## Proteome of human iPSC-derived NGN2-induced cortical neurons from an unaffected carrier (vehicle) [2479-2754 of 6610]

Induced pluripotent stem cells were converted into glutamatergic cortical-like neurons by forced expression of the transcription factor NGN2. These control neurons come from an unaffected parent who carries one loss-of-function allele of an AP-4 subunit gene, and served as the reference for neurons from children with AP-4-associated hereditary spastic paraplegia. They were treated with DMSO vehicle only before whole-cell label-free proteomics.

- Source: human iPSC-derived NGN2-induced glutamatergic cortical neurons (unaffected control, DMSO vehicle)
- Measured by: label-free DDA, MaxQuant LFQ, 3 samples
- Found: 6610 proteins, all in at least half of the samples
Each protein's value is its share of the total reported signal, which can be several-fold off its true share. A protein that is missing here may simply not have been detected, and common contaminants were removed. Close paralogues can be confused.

gene_name	protein_id	name	amount (ppm)
STRN3	Q13033	Striatin-3	45
TBRG4	Q969Z0	FAST kinase domain-containing protein 4	45
BABAM2	Q9NXR7	BRISC and BRCA1-A complex member 2	45
PGM3	O95394	Phosphoacetylglucosamine mutase	45
MRPL49	Q13405	Large ribosomal subunit protein mL49	45
PTP4A2	Q12974	Protein tyrosine phosphatase type IVA 2	45
NEFH	P12036	Neurofilament heavy polypeptide	45
IDH3B	O43837	Isocitrate dehydrogenase [NAD] subunit beta, mitochondrial	45
CAMK2B	Q13554	Calcium/calmodulin-dependent protein kinase type II subunit beta	45
WDR41	Q9HAD4	WD repeat-containing protein 41	45
PIK3R1	P27986	Phosphatidylinositol 3-kinase regulatory subunit alpha	45
PUM1	Q14671	Pumilio homolog 1	45
CORO2B	Q9UQ03	Coronin-2B	45
PHKA1	P46020	Phosphorylase b kinase regulatory subunit alpha, skeletal muscle isoform	45
STAU1	O95793	Double-stranded RNA-binding protein Staufen homolog 1	45
HIBCH	Q6NVY1	3-hydroxyisobutyryl-CoA hydrolase, mitochondrial	45
ABCF1	Q8NE71	ATP-binding cassette sub-family F member 1	45
EIF2B3	Q9NR50	Translation initiation factor eIF2B subunit gamma	45
NUMA1	Q14980	Nuclear mitotic apparatus protein 1	45
AGAP1	Q9UPQ3	Arf-GAP with GTPase, ANK repeat and PH domain-containing protein 1	45
PCBD2	Q9H0N5	Pterin-4-alpha-carbinolamine dehydratase 2	44
PGM1	P36871	Phosphoglucomutase-1	44
POGLUT1	Q8NBL1	Protein O-glucosyltransferase 1	44
TMEM11	P17152	Transmembrane protein 11, mitochondrial	44
NKRF	O15226	NF-kappa-B-repressing factor	44
PODXL2	Q9NZ53	Podocalyxin-like protein 2	44
PIN4	Q9Y237	Peptidyl-prolyl cis-trans isomerase NIMA-interacting 4	44
PTGR1	Q14914	Prostaglandin reductase 1	44
CSRP1	P21291	Cysteine and glycine-rich protein 1	44
SF3B6	Q9Y3B4	Splicing factor 3B subunit 6	44
GNA13	Q14344	Guanine nucleotide-binding protein subunit alpha-13	44
PTPN9	P43378	Tyrosine-protein phosphatase non-receptor type 9	44
CPVL	Q9H3G5	Probable serine carboxypeptidase CPVL	44
WIPI2	Q9Y4P8	WD repeat domain phosphoinositide-interacting protein 2	44
PALLD	Q8WX93	Palladin	44
DCUN1D1	Q96GG9	DCN1-like protein 1	44
DHTKD1	Q96HY7	2-oxoadipate dehydrogenase complex component E1	44
GALNT16	Q8N428	Polypeptide N-acetylgalactosaminyltransferase 16	44
DDX19A	Q9NUU7	ATP-dependent RNA helicase DDX19A	44
TBL1XR1	Q9BZK7	F-box-like/WD repeat-containing protein TBL1XR1	44
ASL	P04424	Argininosuccinate lyase	44
NXN	Q6DKJ4	Nucleoredoxin	44
TSPAN3	O60637	Tetraspanin-3	44
ERC2	O15083	ERC protein 2	44
KIF21B	O75037	Kinesin-like protein KIF21B	44
SCAMP5	Q8TAC9	Secretory carrier-associated membrane protein 5	44
NTMT1	Q9BV86	N-terminal Xaa-Pro-Lys N-methyltransferase 1	44
CCDC50	Q8IVM0	Coiled-coil domain-containing protein 50	44
RBM26	Q5T8P6	RNA-binding protein 26	44
TERF2IP	Q9NYB0	Telomeric repeat-binding factor 2-interacting protein 1	44
NUP93	Q8N1F7	Nuclear pore complex protein Nup93	44
UCHL5	Q9Y5K5	Ubiquitin carboxyl-terminal hydrolase isozyme L5	44
ARL2BP	Q9Y2Y0	ADP-ribosylation factor-like protein 2-binding protein	43
MT-ND2	P03891	NADH-ubiquinone oxidoreductase chain 2	43
PRKCD	Q05655	Protein kinase C delta type	43
NRDC	O43847	Nardilysin	43
MAPK8	P45983	Mitogen-activated protein kinase 8	43
MAN2B1	O00754	Lysosomal alpha-mannosidase	43
NUDCD2	Q8WVJ2	NudC domain-containing protein 2	43
BAG1	Q99933	BAG family molecular chaperone regulator 1	43
TTC9	Q92623	Tetratricopeptide repeat protein 9A	43
ACSS2	Q9NR19	Acetyl-coenzyme A synthetase, cytoplasmic	43
RIMS1	Q86UR5	Regulating synaptic membrane exocytosis protein 1	43
THYN1	Q9P016	Thymocyte nuclear protein 1	43
CAMSAP2	Q08AD1	Calmodulin-regulated spectrin-associated protein 2	43
GYS1	P13807	Glycogen [starch] synthase, muscle	43
MRPS5	P82675	Small ribosomal subunit protein uS5m	43
GALC	P54803	Galactocerebrosidase	43
FANCI	Q9NVI1	Fanconi anemia group I protein	43
NBDY	A0A0U1RRE5	Negative regulator of P-body association	43
VPS16	Q9H269	Vacuolar protein sorting-associated protein 16 homolog	43
PREB	Q9HCU5	Guanine nucleotide-exchange factor SEC12	43
SGPL1	O95470	Sphingosine-1-phosphate lyase 1	43
ECPAS	Q5VYK3	Proteasome adapter and scaffold protein ECM29	43
SARS2	Q9NP81	Serine--tRNA ligase, mitochondrial	43
SF3B5	Q9BWJ5	Splicing factor 3B subunit 5	43
RPS29	P62273	Small ribosomal subunit protein uS14	43
CBL	P22681	E3 ubiquitin-protein ligase CBL	43
RBBP7	Q16576	Histone-binding protein RBBP7	43
PPFIA3	O75145	Liprin-alpha-3	43
UBE2Z	Q9H832	Ubiquitin-conjugating enzyme E2 Z	43
CERS6	Q6ZMG9	Ceramide synthase 6	43
MADD	Q8WXG6	MAP kinase-activating death domain protein	42
UEVLD	Q8IX04	Ubiquitin-conjugating enzyme E2 variant 3	42
ATL2	Q8NHH9	Atlastin-2	42
METTL14	Q9HCE5	N(6)-adenosine-methyltransferase non-catalytic subunit METTL14	42
RALB	P11234	Ras-related protein Ral-B	42
FNTA	P49354	Protein farnesyltransferase/geranylgeranyltransferase type-1 subunit alpha	42
TPR	P12270	Nucleoprotein TPR	42
BCAT2	O15382	Branched-chain-amino-acid aminotransferase, mitochondrial	42
TANC2	Q9HCD6	Protein TANC2	42
ACBD3	Q9H3P7	Golgi resident protein GCP60	42
DFFA	O00273	DNA fragmentation factor subunit alpha	42
RAB9B	Q9NP90	Ras-related protein Rab-9B	42
GOLM1	Q8NBJ4	Golgi membrane protein 1	42
PRXL2B	Q8TBF2	Prostamide/prostaglandin F synthase	42
GRIP1	Q9Y3R0	Glutamate receptor-interacting protein 1	42
EPM2AIP1	Q7L775	EPM2A-interacting protein 1	42
EXOC8	Q8IYI6	Exocyst complex component 8	42
PTPRS	Q13332	Receptor-type tyrosine-protein phosphatase S	42
KBTBD11	O94819	Kelch repeat and BTB domain-containing protein 11	42
DNAJC7	Q99615	DnaJ homolog subfamily C member 7	42
ITGA7	Q13683	Integrin alpha-7	42
ASS1	P00966	Argininosuccinate synthase	42
PRRC1	Q96M27	Protein PRRC1	42
CRYZL1	O95825	Quinone oxidoreductase-like protein 1	42
GAR1	Q9NY12	H/ACA ribonucleoprotein complex subunit 1	42
KIAA0513	O60268	Uncharacterized protein KIAA0513	42
LDLR	P01130	Low-density lipoprotein receptor	42
NDUFV3	P56181	NADH dehydrogenase [ubiquinone] flavoprotein 3, mitochondrial	42
MRPS12	O15235	Small ribosomal subunit protein uS12m	42
SRPX	P78539	Sushi repeat-containing protein SRPX	42
B4GAT1	O43505	Beta-1,4-glucuronyltransferase 1	42
UNC13B	O14795	Protein unc-13 homolog B	42
CACNB1	Q02641	Voltage-dependent L-type calcium channel subunit beta-1	42
CLGN	O14967	Calmegin	42
MGST1	P10620	Microsomal glutathione S-transferase 1	42
TIMM50	Q3ZCQ8	Mitochondrial import inner membrane translocase subunit TIM50	42
ALDH1L2	Q3SY69	Mitochondrial 10-formyltetrahydrofolate dehydrogenase	42
MRPL40	Q9NQ50	Large ribosomal subunit protein mL40	42
AIDA	Q96BJ3	Axin interactor, dorsalization-associated protein	42
HSPB1	P04792	Heat shock protein beta-1	42
ASAP2	O43150	Arf-GAP with SH3 domain, ANK repeat and PH domain-containing protein 2	42
PPP6R3	Q5H9R7	Serine/threonine-protein phosphatase 6 regulatory subunit 3	42
URI1	O94763	Unconventional prefoldin RPB5 interactor 1	42
GMPR2	Q9P2T1	GMP reductase 2	42
MKI67	P46013	Proliferation marker protein Ki-67	42
RAE1	P78406	mRNA export factor RAE1	42
MRPL24	Q96A35	Large ribosomal subunit protein uL24m	42
EIF2A	Q9BY44	Eukaryotic translation initiation factor 2A	42
SYT5	O00445	Synaptotagmin-5	42
ARMC6	Q6NXE6	Armadillo repeat-containing protein 6	41
ERLIN1	O75477	Erlin-1	41
KIF5A	Q12840	Kinesin heavy chain isoform 5A	41
TTC27	Q6P3X3	Tetratricopeptide repeat protein 27	41
HACD2	Q6Y1H2	Very-long-chain (3R)-3-hydroxyacyl-CoA dehydratase 2	41
ADPGK	Q9BRR6	ADP-dependent glucokinase	41
NCSTN	Q92542	Nicastrin	41
PPP3CB	P16298	Serine/threonine-protein phosphatase 2B catalytic subunit beta isoform	41
GNB5	O14775	Guanine nucleotide-binding protein subunit beta-5	41
SPNS1	Q9H2V7	Protein spinster homolog 1	41
FAM171A2	A8MVW0	Protein FAM171A2	41
GGPS1	O95749	Geranylgeranyl pyrophosphate synthase	41
HCCS	P53701	Holocytochrome c-type synthase	41
FAHD2A	Q96GK7	Oxaloacetate tautomerase FAHD2A, mitochondrial	41
PACS2	Q86VP3	Phosphofurin acidic cluster sorting protein 2	41
CBFB	Q13951	Core-binding factor subunit beta	41
TTC9C	Q8N5M4	Tetratricopeptide repeat protein 9C	41
FRY	Q5TBA9	Protein furry homolog	41
RMND5A	Q9H871	E3 ubiquitin-protein transferase RMND5A	41
ZNF638	Q14966	Zinc finger protein 638	41
SYT7	O43581	Synaptotagmin-7	41
NCBP2	P52298	Nuclear cap-binding protein subunit 2	41
RAPH1	Q70E73	Ras-associated and pleckstrin homology domains-containing protein 1	41
UQCC1	Q9NVA1	Ubiquinol-cytochrome c reductase complex assembly factor 1	41
PIGS	Q96S52	GPI-anchor transamidase component PIGS	41
ARMCX2	Q7L311	Armadillo repeat-containing X-linked protein 2	41
CAPN5	O15484	Calpain-5	41
STRN4	Q9NRL3	Striatin-4	41
ROCK2	O75116	Rho-associated protein kinase 2	41
MBOAT7	Q96N66	Membrane-bound acylglycerophosphatidylinositol O-acyltransferase MBOAT7	41
ENTPD3	O75355	Ectonucleoside triphosphate diphosphohydrolase 3	41
VPS4B	O75351	Vacuolar protein sorting-associated protein 4B	41
SMARCA1	P28370	SWI/SNF-related matrix-associated actin-dependent regulator of chromatin subfamily A member 1	41
BUD31	P41223	Protein BUD31 homolog	41
RPS6KB1	P23443	Ribosomal protein S6 kinase beta-1	41
SYAP1	Q96A49	Synapse-associated protein 1	41
MRPL42	Q9Y6G3	Large ribosomal subunit protein mL42	41
BAZ1B	Q9UIG0	Tyrosine-protein kinase BAZ1B	41
PLCL1	Q15111	Inactive phospholipase C-like protein 1	41
TRAPPC2L	Q9UL33	Trafficking protein particle complex subunit 2-like protein	41
DUT	P33316	Deoxyuridine 5'-triphosphate nucleotidohydrolase, mitochondrial	40
MAP4K5	Q9Y4K4	Mitogen-activated protein kinase kinase kinase kinase 5	40
LOXL2	Q9Y4K0	Lysyl oxidase homolog 2	40
NOLC1	Q14978	Nucleolar and coiled-body phosphoprotein 1	40
CPLX1	O14810	Complexin-1	40
XPR1	Q9UBH6	Solute carrier family 53 member 1	40
UFC1	Q9Y3C8	Ubiquitin-fold modifier-conjugating enzyme 1	40
NDUFAF2	Q8N183	NADH dehydrogenase [ubiquinone] 1 alpha subcomplex assembly factor 2	40
TCAF1	Q9Y4C2	TRPM8 channel-associated factor 1	40
DNAJC11	Q9NVH1	DnaJ homolog subfamily C member 11	40
DCN	P07585	Decorin	40
CMIP	Q8IY22	C-Maf-inducing protein	40
PDIA5	Q14554	Protein disulfide-isomerase A5	40
VPS18	Q9P253	Vacuolar protein sorting-associated protein 18 homolog	40
PNN	Q9H307	Pinin	40
FKBP9	O95302	Peptidyl-prolyl cis-trans isomerase FKBP9	40
LDAF1	Q96B96	Lipid droplet assembly factor 1	40
CHCHD6	Q9BRQ6	MICOS complex subunit MIC25	40
MT-ND5	P03915	NADH-ubiquinone oxidoreductase chain 5	40
TMEM169	Q96HH4	Transmembrane protein 169	40
LRSAM1	Q6UWE0	E3 ubiquitin-protein ligase LRSAM1	40
YTHDF1	Q9BYJ9	YTH domain-containing family protein 1	40
REPS1	Q96D71	RalBP1-associated Eps domain-containing protein 1	40
MTMR1	Q13613	Phosphatidylinositol-3-phosphate phosphatase MTMR1	40
RBBP9	O75884	Serine hydrolase RBBP9	40
P4HA1	P13674	Prolyl 4-hydroxylase subunit alpha-1	40
SRGAP1	Q7Z6B7	SLIT-ROBO Rho GTPase-activating protein 1	40
GM2A	P17900	Ganglioside GM2 activator	40
THUMPD1	Q9NXG2	THUMP domain-containing protein 1	40
VARS2	Q5ST30	Valine--tRNA ligase, mitochondrial	40
DCTPP1	Q9H773	dCTP pyrophosphatase 1	40
PTBP3	O95758	Polypyrimidine tract-binding protein 3	40
NPC1	O15118	NPC intracellular cholesterol transporter 1	40
ACADSB	P45954	Short/branched chain specific acyl-CoA dehydrogenase, mitochondrial	40
VMA21	Q3ZAQ7	Vacuolar ATPase assembly integral membrane protein VMA21	40
CHML	P26374	Rab proteins geranylgeranyltransferase component A 2	40
MRPL44	Q9H9J2	Large ribosomal subunit protein mL44	40
CLVS2	Q5SYC1	Clavesin-2	40
RHOT2	Q8IXI1	Mitochondrial Rho GTPase 2	40
IFT27	Q9BW83	Intraflagellar transport protein 27 homolog	40
FAM107B	Q9H098	Protein FAM107B	40
EIF2AK2	P19525	Interferon-induced, double-stranded RNA-activated protein kinase	40
SLC4A8	Q2Y0W8	Electroneutral sodium bicarbonate exchanger 1	40
ABCB7	O75027	Iron-sulfur clusters transporter ABCB7, mitochondrial	39
COA6	Q5JTJ3	Cytochrome c oxidase assembly factor 6 homolog	39
GOLM2	Q6P4E1	Protein GOLM2	39
WDFY3	Q8IZQ1	WD repeat and FYVE domain-containing protein 3	39
SRP19	P09132	Signal recognition particle 19 kDa protein	39
EPB41L5	Q9HCM4	Band 4.1-like protein 5	39
PGP	A6NDG6	Glycerol-3-phosphate phosphatase	39
UFD1	Q92890	Ubiquitin recognition factor in ER-associated degradation protein 1	39
MAGI1	Q96QZ7	Membrane-associated guanylate kinase, WW and PDZ domain-containing protein 1	39
CDC5L	Q99459	Cell division cycle 5-like protein	39
GEMIN5	Q8TEQ6	Gem-associated protein 5	39
MORC3	Q14149	MORC family CW-type zinc finger protein 3	39
FBXO2	Q9UK22	F-box only protein 2	39
MRPL45	Q9BRJ2	Large ribosomal subunit protein mL45	39
POLR2A	P24928	DNA-directed RNA polymerase II subunit RPB1	39
TPPP3	Q9BW30	Tubulin polymerization-promoting protein family member 3	39
POLDIP3	Q9BY77	Polymerase delta-interacting protein 3	39
DNMT3A	Q9Y6K1	DNA (cytosine-5)-methyltransferase 3A	39
ECHDC1	Q9NTX5	Ethylmalonyl-CoA decarboxylase	39
UBE2H	P62256	Ubiquitin-conjugating enzyme E2 H	39
TEX10	Q9NXF1	Testis-expressed protein 10	39
RUNDC3A	Q59EK9	RUN domain-containing protein 3A	39
PSEN1	P49768	Presenilin-1	39
TMEFF1	Q8IYR6	Tomoregulin-1	39
ATP1B2	P14415	Sodium/potassium-transporting ATPase subunit beta-2	39
PTPN23	Q9H3S7	Tyrosine-protein phosphatase non-receptor type 23	39
PHF5A	Q7RTV0	PHD finger-like domain-containing protein 5A	39
LGMN	Q99538	Legumain	39
UBXN7	O94888	UBX domain-containing protein 7	39
GSDME	O60443	Gasdermin-E	39
PGM2	Q96G03	Phosphopentomutase	39
TBPL1	P62380	TATA box-binding protein-like 1	39
KDM1A	O60341	Lysine-specific histone demethylase 1A	39
PCNP	Q8WW12	PEST proteolytic signal-containing nuclear protein	39
SMPD3	Q9NY59	Sphingomyelin phosphodiesterase 3	39
CLCN6	P51797	H(+)/Cl(-) exchange transporter 6	38
BLOC1S2	Q6QNY1	Biogenesis of lysosome-related organelles complex 1 subunit 2	38
ME3	Q16798	NADP-dependent malic enzyme, mitochondrial	38
EMC8	O43402	ER membrane protein complex subunit 8	38
TMEM65	Q6PI78	Transmembrane protein 65	38
YARS2	Q9Y2Z4	Tyrosine--tRNA ligase, mitochondrial	38
ERI3	O43414	ERI1 exoribonuclease 3	38
CAMSAP3	Q9P1Y5	Calmodulin-regulated spectrin-associated protein 3	38
ILK	Q13418	Scaffold protein ILK	38
PRPF6	O94906	Pre-mRNA-processing factor 6	38
ARSB	P15848	Arylsulfatase B	38
FEN1	P39748	Flap endonuclease 1	38
RIC8A	Q9NPQ8	Chaperone Ric-8A	38
CHN2	P52757	Beta-chimaerin	38
DR1	Q01658	Protein Dr1	38
TMTC3	Q6ZXV5	Protein O-mannosyl-transferase TMTC3	38
DPCD	Q9BVM2	Protein DPCD	38
TUBA1C	Q9BQE3	Tubulin alpha-1C chain	38
ELP1	O95163	Elongator complex protein 1	38
GNG5	P63218	Guanine nucleotide-binding protein G(I)/G(S)/G(O) subunit gamma-5	38
NTPCR	Q9BSD7	Cancer-related nucleoside-triphosphatase	38
FAM98A	Q8NCA5	Protein FAM98A	38
VPS36	Q86VN1	Vacuolar protein-sorting-associated protein 36	38
NDUFA11	Q86Y39	NADH dehydrogenase [ubiquinone] 1 alpha subcomplex subunit 11	38
RBM25	P49756	RNA-binding protein 25	38
HDHD5	Q9BXW7	Haloacid dehalogenase-like hydrolase domain-containing 5	38
SLC27A4	Q6P1M0	Long-chain fatty acid transport protein 4	38